# Urinary metabolites two weeks before death versus more than twelve weeks before death in lung cancer (HILIC LC-MS, negative mode)

This comparison uses spot urine from adults with advanced lung cancer receiving palliative care, with each patient's last sample dated relative to death. Samples taken about two weeks before death are compared with those from patients who lived more than twelve further weeks.

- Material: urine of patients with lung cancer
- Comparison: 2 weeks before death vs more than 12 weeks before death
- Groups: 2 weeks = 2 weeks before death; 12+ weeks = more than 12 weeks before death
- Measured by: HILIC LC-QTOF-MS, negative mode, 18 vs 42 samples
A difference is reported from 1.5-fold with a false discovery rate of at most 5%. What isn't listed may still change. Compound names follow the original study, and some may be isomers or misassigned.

Of 130 compounds tested, 1 was higher and 7 lower in “2 weeks” than in “12+ weeks”.

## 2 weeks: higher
- 3-Methyloxindole	1.9-fold

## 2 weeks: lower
- 4-Hydroxyphenyllactic acid	2.9-fold
- 3-Hydroxy-3-methylglutaric acid	2.6-fold
- 2-Oxoadipic acid	2.6-fold
- Methylmaleic acid	2.6-fold
- Rosmarinic acid	2.5-fold
- 5-Hydroxytryptophan	2-fold
- 3-Hydroxyanthranilic acid	2-fold

Decreases dominate and include dietary compounds such as rosmarinic acid. Tryptophan-pathway metabolites 5-hydroxytryptophan and 3-hydroxyanthranilic acid are also lower. The groups consist of different patients, whose diet and medication vary.